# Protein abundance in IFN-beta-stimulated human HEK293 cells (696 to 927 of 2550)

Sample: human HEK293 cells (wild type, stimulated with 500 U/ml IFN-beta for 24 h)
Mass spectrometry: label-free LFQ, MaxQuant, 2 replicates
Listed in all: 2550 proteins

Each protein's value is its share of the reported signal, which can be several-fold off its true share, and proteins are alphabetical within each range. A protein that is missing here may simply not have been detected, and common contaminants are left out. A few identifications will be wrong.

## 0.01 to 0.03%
{"gene_name": "AARS1", "accession": "P49588", "name": "Alanine--tRNA ligase, cytoplasmic"}
{"gene_name": "ABCD3", "accession": "P28288", "name": "ATP-binding cassette sub-family D member 3"}
{"gene_name": "ABCE1", "accession": "P61221", "name": "ATP-binding cassette sub-family E member 1"}
{"gene_name": "ACADM", "accession": "P11310", "name": "Medium-chain specific acyl-CoA dehydrogenase, mitochondrial"}
{"gene_name": "ACIN1", "accession": "Q9UKV3", "name": "Apoptotic chromatin condensation inducer in the nucleus"}
{"gene_name": "ADAR", "accession": "P55265", "name": "Double-stranded RNA-specific adenosine deaminase"}
{"gene_name": "ADRM1", "accession": "Q16186", "name": "Proteasomal ubiquitin receptor ADRM1"}
{"gene_name": "AHNAK", "accession": "Q09666", "name": "Neuroblast differentiation-associated protein AHNAK"}
{"gene_name": "AIMP2", "accession": "Q13155", "name": "Aminoacyl tRNA synthase complex-interacting multifunctional protein 2"}
{"gene_name": "AIP", "accession": "O00170", "name": "AH receptor-interacting protein"}
{"gene_name": "AK2", "accession": "P54819", "name": "Adenylate kinase 2, mitochondrial"}
{"gene_name": "AKR1A1", "accession": "P14550", "name": "Aldo-keto reductase family 1 member A1"}
{"gene_name": "ALDH9A1", "accession": "P49189", "name": "4-trimethylaminobutyraldehyde dehydrogenase"}
{"gene_name": "ANXA11", "accession": "P50995", "name": "Annexin A11"}
{"gene_name": "AP3D1", "accession": "O14617", "name": "AP-3 complex subunit delta-1"}
{"gene_name": "API5", "accession": "Q9BZZ5", "name": "Apoptosis inhibitor 5"}
{"gene_name": "ARF5", "accession": "P84085", "name": "ADP-ribosylation factor 5"}
{"gene_name": "ARL3", "accession": "P36405", "name": "ADP-ribosylation factor-like protein 3"}
{"gene_name": "ARMT1", "accession": "Q9H993", "name": "Damage-control phosphatase ARMT1"}
{"gene_name": "ARPC1A", "accession": "Q92747", "name": "Actin-related protein 2/3 complex subunit 1A"}
{"gene_name": "ARPC2", "accession": "O15144", "name": "Actin-related protein 2/3 complex subunit 2"}
{"gene_name": "ATP1B3", "accession": "P54709", "name": "Sodium/potassium-transporting ATPase subunit beta-3"}
{"gene_name": "ATP5MF", "accession": "P56134", "name": "ATP synthase F(0) complex subunit f, mitochondrial"}
{"gene_name": "ATP6V1A", "accession": "P38606", "name": "V-type proton ATPase catalytic subunit A"}
{"gene_name": "ATXN2L", "accession": "Q8WWM7", "name": "Ataxin-2-like protein"}
{"gene_name": "BAG2", "accession": "O95816", "name": "BAG family molecular chaperone regulator 2"}
{"gene_name": "BAG6", "accession": "P46379", "name": "Large proline-rich protein BAG6"}
{"gene_name": "BAZ1B", "accession": "Q9UIG0", "name": "Tyrosine-protein kinase BAZ1B"}
{"gene_name": "BCCIP", "accession": "Q9P287", "name": "BRCA2 and CDKN1A-interacting protein"}
{"gene_name": "BLVRA", "accession": "P53004", "name": "Biliverdin reductase A"}
{"gene_name": "BRD4", "accession": "O60885", "name": "Bromodomain-containing protein 4"}
{"gene_name": "BTF3L4", "accession": "Q96K17", "name": "Transcription factor BTF3 homolog 4"}
{"gene_name": "CAPN2", "accession": "P17655", "name": "Calpain-2 catalytic subunit"}
{"gene_name": "CBX1", "accession": "P83916", "name": "Chromobox protein homolog 1"}
{"gene_name": "CCAR2", "accession": "Q8N163", "name": "Cell cycle and apoptosis regulator protein 2"}
{"gene_name": "CDC5L", "accession": "Q99459", "name": "Cell division cycle 5-like protein"}
{"gene_name": "CDK1", "accession": "P06493", "name": "Cyclin-dependent kinase 1"}
{"gene_name": "CDK2/CDK3", "accession": "P24941", "name": "Cyclin-dependent kinase 2"}
{"gene_name": "CDKN2A", "accession": "P42771", "name": "Cyclin-dependent kinase inhibitor 2A"}
{"gene_name": "CIRBP", "accession": "Q14011", "name": "Cold-inducible RNA-binding protein"}
{"gene_name": "CKAP5", "accession": "Q14008", "name": "Cytoskeleton-associated protein 5"}
{"gene_name": "CNPY2", "accession": "Q9Y2B0", "name": "Protein canopy homolog 2"}
{"gene_name": "COMT", "accession": "P21964", "name": "Catechol O-methyltransferase"}
{"gene_name": "COPG1", "accession": "Q9Y678", "name": "Coatomer subunit gamma-1"}
{"gene_name": "COPS8", "accession": "Q99627", "name": "COP9 signalosome complex subunit 8"}
{"gene_name": "COX5A", "accession": "P20674", "name": "Cytochrome c oxidase subunit 5A, mitochondrial"}
{"gene_name": "CPNE3", "accession": "O75131", "name": "Copine-3"}
{"gene_name": "CSNK2A1/CSNK2A3", "accession": "P68400", "name": "Casein kinase II subunit alpha"}
{"gene_name": "DARS2", "accession": "Q6PI48", "name": "Aspartate--tRNA ligase, mitochondrial"}
{"gene_name": "DCTN1", "accession": "Q14203", "name": "Dynactin subunit 1"}
{"gene_name": "DDX46", "accession": "Q7L014", "name": "Probable ATP-dependent RNA helicase DDX46"}
{"gene_name": "DNAJA1", "accession": "P31689", "name": "DnaJ homolog subfamily A member 1"}
{"gene_name": "DNAJC7", "accession": "Q99615", "name": "DnaJ homolog subfamily C member 7"}
{"gene_name": "DNAJC8", "accession": "O75937", "name": "DnaJ homolog subfamily C member 8"}
{"gene_name": "DNM1L", "accession": "O00429", "name": "Dynamin-1-like protein"}
{"gene_name": "DNM2", "accession": "P50570", "name": "Dynamin-2"}
{"gene_name": "DNMT1", "accession": "P26358", "name": "DNA (cytosine-5)-methyltransferase 1"}
{"gene_name": "DPP3", "accession": "Q9NY33", "name": "Dipeptidyl peptidase 3"}
{"gene_name": "DRG1", "accession": "Q9Y295", "name": "Developmentally-regulated GTP-binding protein 1"}
{"gene_name": "EBNA1BP2", "accession": "Q99848", "name": "Probable rRNA-processing protein EBP2"}
{"gene_name": "ECI1", "accession": "P42126", "name": "Enoyl-CoA delta isomerase 1, mitochondrial"}
{"gene_name": "EDF1", "accession": "O60869", "name": "Endothelial differentiation-related factor 1"}
{"gene_name": "EEF1E1", "accession": "O43324", "name": "Eukaryotic translation elongation factor 1 epsilon-1"}
{"gene_name": "EIF2S2", "accession": "P20042", "name": "Eukaryotic translation initiation factor 2 subunit 2"}
{"gene_name": "EIF3E", "accession": "P60228", "name": "Eukaryotic translation initiation factor 3 subunit E"}
{"gene_name": "EIF5", "accession": "P55010", "name": "Eukaryotic translation initiation factor 5"}
{"gene_name": "ELOC", "accession": "Q15369", "name": "Elongin-C"}
{"gene_name": "ESD", "accession": "P10768", "name": "S-formylglutathione hydrolase"}
{"gene_name": "EWSR1", "accession": "Q01844", "name": "RNA-binding protein EWS"}
{"gene_name": "FDPS", "accession": "P14324", "name": "Farnesyl pyrophosphate synthase"}
{"gene_name": "FEN1", "accession": "P39748", "name": "Flap endonuclease 1"}
{"gene_name": "FKBP10", "accession": "Q96AY3", "name": "Peptidyl-prolyl cis-trans isomerase FKBP10"}
{"gene_name": "FLOT2", "accession": "Q14254", "name": "Flotillin-2"}
{"gene_name": "G3BP2", "accession": "Q9UN86", "name": "Ras GTPase-activating protein-binding protein 2"}
{"gene_name": "GALK1", "accession": "P51570", "name": "Galactokinase"}
{"gene_name": "GARS1", "accession": "P41250", "name": "Glycine--tRNA ligase"}
{"gene_name": "GET3", "accession": "O43681", "name": "ATPase GET3"}
{"gene_name": "GGCT", "accession": "O75223", "name": "Gamma-glutamylcyclotransferase"}
{"gene_name": "GLA", "accession": "P06280", "name": "Alpha-galactosidase A"}
{"gene_name": "GLRX5", "accession": "Q86SX6", "name": "Glutaredoxin-related protein 5, mitochondrial"}
{"gene_name": "GSPT1", "accession": "P15170", "name": "Eukaryotic peptide chain release factor GTP-binding subunit ERF3A"}
{"gene_name": "GSTM3", "accession": "P21266", "name": "Glutathione S-transferase Mu 3"}
{"gene_name": "GTPBP4", "accession": "Q9BZE4", "name": "GTP-binding protein 4"}
{"gene_name": "HADH", "accession": "Q16836", "name": "Hydroxyacyl-coenzyme A dehydrogenase, mitochondrial"}
{"gene_name": "HARS1", "accession": "P12081", "name": "Histidine--tRNA ligase, cytoplasmic"}
{"gene_name": "HAT1", "accession": "O14929", "name": "Histone acetyltransferase type B catalytic subunit"}
{"gene_name": "HDAC2", "accession": "Q92769", "name": "Histone deacetylase 2"}
{"gene_name": "HDGFL2", "accession": "Q7Z4V5", "name": "Hepatoma-derived growth factor-related protein 2"}
{"gene_name": "HEBP2", "accession": "Q9Y5Z4", "name": "Heme-binding protein 2"}
{"gene_name": "HEXB", "accession": "P07686", "name": "Beta-hexosaminidase subunit beta"}
{"gene_name": "HINT2", "accession": "Q9BX68", "name": "Adenosine 5'-monophosphoramidase HINT2"}
{"gene_name": "HLA-A", "accession": "P04439", "name": "HLA class I histocompatibility antigen, A alpha chain"}
{"gene_name": "HNRNPUL1", "accession": "Q9BUJ2", "name": "Heterogeneous nuclear ribonucleoprotein U-like protein 1"}
{"gene_name": "HP1BP3", "accession": "Q5SSJ5", "name": "Heterochromatin protein 1-binding protein 3"}
{"gene_name": "IBA57", "accession": "Q5T440", "name": "Iron-sulfur cluster assembly factor IBA57, mitochondrial"}
{"gene_name": "IDH1", "accession": "O75874", "name": "Isocitrate dehydrogenase [NADP] cytoplasmic"}
{"gene_name": "IPO7", "accession": "O95373", "name": "Importin-7"}
{"gene_name": "IPO9", "accession": "Q96P70", "name": "Importin-9"}
{"gene_name": "KIF4A", "accession": "O95239", "name": "Chromosome-associated kinesin KIF4A"}
{"gene_name": "LAMP1", "accession": "P11279", "name": "Lysosome-associated membrane glycoprotein 1"}
{"gene_name": "LARP1", "accession": "Q6PKG0", "name": "La-related protein 1"}
{"gene_name": "LARS1", "accession": "Q9P2J5", "name": "Leucine--tRNA ligase, cytoplasmic"}
{"gene_name": "LBR", "accession": "Q14739", "name": "Delta(14)-sterol reductase LBR"}
{"gene_name": "LMAN1", "accession": "P49257", "name": "Protein ERGIC-53"}
{"gene_name": "LMAN2", "accession": "Q12907", "name": "Vesicular integral-membrane protein VIP36"}
{"gene_name": "LONP1", "accession": "P36776", "name": "Lon protease homolog, mitochondrial"}
{"gene_name": "LUC7L2", "accession": "Q9Y383", "name": "Putative RNA-binding protein Luc7-like 2"}
{"gene_name": "MANF", "accession": "P55145", "name": "Mesencephalic astrocyte-derived neurotrophic factor"}
{"gene_name": "MAP1B", "accession": "P46821", "name": "Microtubule-associated protein 1B"}
{"gene_name": "MAPK1", "accession": "P28482", "name": "Mitogen-activated protein kinase 1"}
{"gene_name": "MESD", "accession": "Q14696", "name": "LRP chaperone MESD"}
{"gene_name": "MKI67", "accession": "P46013", "name": "Proliferation marker protein Ki-67"}
{"gene_name": "MOGS", "accession": "Q13724", "name": "Mannosyl-oligosaccharide glucosidase"}
{"gene_name": "MPST", "accession": "P25325", "name": "3-mercaptopyruvate sulfurtransferase"}
{"gene_name": "MRTO4", "accession": "Q9UKD2", "name": "mRNA turnover protein 4 homolog"}
{"gene_name": "MSH6", "accession": "P52701", "name": "DNA mismatch repair protein Msh6"}
{"gene_name": "MTCH2", "accession": "Q9Y6C9", "name": "Mitochondrial carrier homolog 2"}
{"gene_name": "MTPN", "accession": "P58546", "name": "Myotrophin"}
{"gene_name": "MTREX", "accession": "P42285", "name": "Exosome RNA helicase MTR4"}
{"gene_name": "MYDGF", "accession": "Q969H8", "name": "Myeloid-derived growth factor"}
{"gene_name": "MYO6", "accession": "Q9UM54", "name": "Unconventional myosin-VI"}
{"gene_name": "NDUFA4", "accession": "O00483", "name": "Cytochrome c oxidase subunit NDUFA4"}
{"gene_name": "NDUFS2", "accession": "O75306", "name": "NADH dehydrogenase [ubiquinone] iron-sulfur protein 2, mitochondrial"}
{"gene_name": "NDUFS3", "accession": "O75489", "name": "NADH dehydrogenase [ubiquinone] iron-sulfur protein 3, mitochondrial"}
{"gene_name": "NOP2", "accession": "P46087", "name": "28S rRNA (cytosine(4447)-C(5))-methyltransferase"}
{"gene_name": "NOP56", "accession": "O00567", "name": "Nucleolar protein 56"}
{"gene_name": "NSF", "accession": "P46459", "name": "Vesicle-fusing ATPase"}
{"gene_name": "NSFL1C", "accession": "Q9UNZ2", "name": "NSFL1 cofactor p47"}
{"gene_name": "NUP214", "accession": "P35658", "name": "Nuclear pore complex protein Nup214"}
{"gene_name": "PAFAH1B1", "accession": "P43034", "name": "Platelet-activating factor acetylhydrolase IB subunit beta"}
{"gene_name": "PAFAH1B2", "accession": "P68402", "name": "Platelet-activating factor acetylhydrolase IB subunit alpha2"}
{"gene_name": "PAFAH1B3", "accession": "Q15102", "name": "Platelet-activating factor acetylhydrolase IB subunit alpha1"}
{"gene_name": "PBK", "accession": "Q96KB5", "name": "Lymphokine-activated killer T-cell-originated protein kinase"}
{"gene_name": "PDCD6", "accession": "O75340", "name": "Programmed cell death protein 6"}
{"gene_name": "PDCD6IP", "accession": "Q8WUM4", "name": "Programmed cell death 6-interacting protein"}
{"gene_name": "PDLIM1", "accession": "O00151", "name": "PDZ and LIM domain protein 1"}
{"gene_name": "PELP1", "accession": "Q8IZL8", "name": "Proline-, glutamic acid- and leucine-rich protein 1"}
{"gene_name": "PEPD", "accession": "P12955", "name": "Xaa-Pro dipeptidase"}
{"gene_name": "PFAS", "accession": "O15067", "name": "Phosphoribosylformylglycinamidine synthase"}
{"gene_name": "PFDN1", "accession": "O60925", "name": "Prefoldin subunit 1"}
{"gene_name": "PFDN4", "accession": "Q9NQP4", "name": "Prefoldin subunit 4"}
{"gene_name": "PGM1", "accession": "P36871", "name": "Phosphoglucomutase-1"}
{"gene_name": "PGRMC1", "accession": "O00264", "name": "Membrane-associated progesterone receptor component 1"}
{"gene_name": "PHPT1", "accession": "Q9NRX4", "name": "14 kDa phosphohistidine phosphatase"}
{"gene_name": "PLIN3", "accession": "O60664", "name": "Perilipin-3"}
{"gene_name": "PMPCA", "accession": "Q10713", "name": "Mitochondrial-processing peptidase subunit alpha"}
{"gene_name": "PMPCB", "accession": "O75439", "name": "Mitochondrial-processing peptidase subunit beta"}
{"gene_name": "PPP2R1B", "accession": "P30154", "name": "Serine/threonine-protein phosphatase 2A 65 kDa regulatory subunit A beta isoform"}
{"gene_name": "PREP", "accession": "P48147", "name": "Prolyl endopeptidase"}
{"gene_name": "PRKACA", "accession": "P17612", "name": "cAMP-dependent protein kinase catalytic subunit alpha"}
{"gene_name": "PRKAR1A", "accession": "P10644", "name": "cAMP-dependent protein kinase type I-alpha regulatory subunit"}
{"gene_name": "PRMT5", "accession": "O14744", "name": "Protein arginine N-methyltransferase 5"}
{"gene_name": "PRXL2A", "accession": "Q9BRX8", "name": "Peroxiredoxin-like 2A"}
{"gene_name": "PSAP", "accession": "P07602", "name": "Prosaposin"}
{"gene_name": "PSIP1", "accession": "O75475", "name": "PC4 and SFRS1-interacting protein"}
{"gene_name": "PSMD12", "accession": "O00232", "name": "26S proteasome non-ATPase regulatory subunit 12"}
{"gene_name": "PSMD14", "accession": "O00487", "name": "26S proteasome non-ATPase regulatory subunit 14"}
{"gene_name": "PSMD6", "accession": "Q15008", "name": "26S proteasome non-ATPase regulatory subunit 6"}
{"gene_name": "PSMD7", "accession": "P51665", "name": "26S proteasome non-ATPase regulatory subunit 7"}
{"gene_name": "PSMD8", "accession": "P48556", "name": "26S proteasome non-ATPase regulatory subunit 8"}
{"gene_name": "PSME1", "accession": "Q06323", "name": "Proteasome activator complex subunit 1"}
{"gene_name": "PSPC1", "accession": "Q8WXF1", "name": "Paraspeckle component 1"}
{"gene_name": "PYCR2", "accession": "Q96C36", "name": "Pyrroline-5-carboxylate reductase 2"}
{"gene_name": "QARS1", "accession": "P47897", "name": "Glutamine--tRNA ligase"}
{"gene_name": "RAB2A", "accession": "P61019", "name": "Ras-related protein Rab-2A"}
{"gene_name": "RAB9A", "accession": "P51151", "name": "Ras-related protein Rab-9A"}
{"gene_name": "RAD23A", "accession": "P54725", "name": "UV excision repair protein RAD23 homolog A"}
{"gene_name": "RBM17", "accession": "Q96I25", "name": "Splicing factor 45"}
{"gene_name": "RBM25", "accession": "P49756", "name": "RNA-binding protein 25"}
{"gene_name": "RBM42", "accession": "Q9BTD8", "name": "RNA-binding protein 42"}
{"gene_name": "RBM8A", "accession": "Q9Y5S9", "name": "RNA-binding protein 8A"}
{"gene_name": "RCN1", "accession": "Q15293", "name": "Reticulocalbin-1"}
{"gene_name": "RDX", "accession": "P35241", "name": "Radixin"}
{"gene_name": "RECQL", "accession": "P46063", "name": "ATP-dependent DNA helicase Q1"}
{"gene_name": "RHOC", "accession": "P08134", "name": "Rho-related GTP-binding protein RhoC"}
{"gene_name": "RIMOC1", "accession": "A6NDU8", "name": "RAB7A-interacting MON1-CCZ1 complex subunit 1"}
{"gene_name": "RNPEP", "accession": "Q9H4A4", "name": "Aminopeptidase B"}
{"gene_name": "RRM1", "accession": "P23921", "name": "Ribonucleoside-diphosphate reductase large subunit"}
{"gene_name": "SDHA", "accession": "P31040", "name": "Succinate dehydrogenase [ubiquinone] flavoprotein subunit, mitochondrial"}
{"gene_name": "SEPTIN11", "accession": "Q9NVA2", "name": "Septin-11"}
{"gene_name": "SEPTIN9", "accession": "Q9UHD8", "name": "Septin-9"}
{"gene_name": "SF3B4", "accession": "Q15427", "name": "Splicing factor 3B subunit 4"}
{"gene_name": "SGTA", "accession": "O43765", "name": "Small glutamine-rich tetratricopeptide repeat-containing protein alpha"}
{"gene_name": "SH3GLB1", "accession": "Q9Y371", "name": "Endophilin-B1"}
{"gene_name": "SHMT1", "accession": "P34896", "name": "Serine hydroxymethyltransferase, cytosolic"}
{"gene_name": "SLC16A1", "accession": "P53985", "name": "Monocarboxylate transporter 1"}
{"gene_name": "SLC1A5", "accession": "Q15758", "name": "Neutral amino acid transporter B(0)"}
{"gene_name": "SLC29A1", "accession": "Q99808", "name": "Equilibrative nucleoside transporter 1"}
{"gene_name": "SLIRP", "accession": "Q9GZT3", "name": "SRA stem-loop-interacting RNA-binding protein, mitochondrial"}
{"gene_name": "SLK", "accession": "Q9H2G2", "name": "STE20-like serine/threonine-protein kinase"}
{"gene_name": "SMARCA5", "accession": "O60264", "name": "SWI/SNF-related matrix-associated actin-dependent regulator of chromatin subfamily A member 5"}
{"gene_name": "SMC2", "accession": "O95347", "name": "Structural maintenance of chromosomes protein 2"}
{"gene_name": "SMC3", "accession": "Q9UQE7", "name": "Structural maintenance of chromosomes protein 3"}
{"gene_name": "SMU1", "accession": "Q2TAY7", "name": "WD40 repeat-containing protein SMU1"}
{"gene_name": "SNRPA1", "accession": "P09661", "name": "U2 small nuclear ribonucleoprotein A'"}
{"gene_name": "SNX2", "accession": "O60749", "name": "Sorting nexin-2"}
{"gene_name": "SORD", "accession": "Q00796", "name": "Sorbitol dehydrogenase"}
{"gene_name": "SRI", "accession": "P30626", "name": "Sorcin"}
{"gene_name": "SRP68", "accession": "Q9UHB9", "name": "Signal recognition particle subunit SRP68"}
{"gene_name": "SRPRB", "accession": "Q9Y5M8", "name": "Signal recognition particle receptor subunit beta"}
{"gene_name": "SRRM2", "accession": "Q9UQ35", "name": "Serine/arginine repetitive matrix protein 2"}
{"gene_name": "SSR1", "accession": "P43307", "name": "Translocon-associated protein subunit alpha"}
{"gene_name": "TBCA", "accession": "O75347", "name": "Tubulin-specific chaperone A"}
{"gene_name": "TCOF1", "accession": "Q13428", "name": "Treacle protein"}
{"gene_name": "TECR", "accession": "Q9NZ01", "name": "Very-long-chain enoyl-CoA reductase"}
{"gene_name": "THOC6", "accession": "Q86W42", "name": "THO complex subunit 6"}
{"gene_name": "THRAP3", "accession": "Q9Y2W1", "name": "Thyroid hormone receptor-associated protein 3"}
{"gene_name": "TMEM33", "accession": "P57088", "name": "Transmembrane protein 33"}
{"gene_name": "TNPO1", "accession": "Q92973", "name": "Transportin-1"}
{"gene_name": "TOMM20", "accession": "Q15388", "name": "Mitochondrial import receptor subunit TOM20 homolog"}
{"gene_name": "TOMM22", "accession": "Q9NS69", "name": "Mitochondrial import receptor subunit TOM22 homolog"}
{"gene_name": "TP53", "accession": "P04637", "name": "Cellular tumor antigen p53"}
{"gene_name": "TPR", "accession": "P12270", "name": "Nucleoprotein TPR"}
{"gene_name": "TRA2B", "accession": "P62995", "name": "Transformer-2 protein homolog beta"}
{"gene_name": "TSG101", "accession": "Q99816", "name": "Tumor susceptibility gene 101 protein"}
{"gene_name": "TWF1", "accession": "Q12792", "name": "Twinfilin-1"}
{"gene_name": "TXNRD1", "accession": "Q16881", "name": "Thioredoxin reductase 1, cytoplasmic"}
{"gene_name": "UBE2M", "accession": "P61081", "name": "NEDD8-conjugating enzyme Ubc12"}
{"gene_name": "UBQLN4", "accession": "Q9NRR5", "name": "Ubiquilin-4"}
{"gene_name": "UGGT1", "accession": "Q9NYU2", "name": "UDP-glucose:glycoprotein glucosyltransferase 1"}
{"gene_name": "UGP2", "accession": "Q16851", "name": "UTP--glucose-1-phosphate uridylyltransferase"}
{"gene_name": "UNC45A", "accession": "Q9H3U1", "name": "Protein unc-45 homolog A"}
{"gene_name": "USP39", "accession": "Q53GS9", "name": "Ubiquitin carboxyl-terminal hydrolase 39"}
{"gene_name": "VAT1", "accession": "Q99536", "name": "Synaptic vesicle membrane protein VAT-1 homolog"}
{"gene_name": "VBP1", "accession": "P61758", "name": "Prefoldin subunit 3"}
{"gene_name": "VPS35", "accession": "Q96QK1", "name": "Vacuolar protein sorting-associated protein 35"}
{"gene_name": "VRK1", "accession": "Q99986", "name": "Serine/threonine-protein kinase VRK1"}
{"gene_name": "WDR77", "accession": "Q9BQA1", "name": "Methylosome protein WDR77"}
{"gene_name": "XPO5", "accession": "Q9HAV4", "name": "Exportin-5"}
{"gene_name": "YARS1", "accession": "P54577", "name": "Tyrosine--tRNA ligase, cytoplasmic"}
{"gene_name": "YTHDC2", "accession": "Q9H6S0", "name": "3'-5' RNA helicase YTHDC2"}
{"gene_name": "ZC3H15", "accession": "Q8WU90", "name": "Zinc finger CCCH domain-containing protein 15"}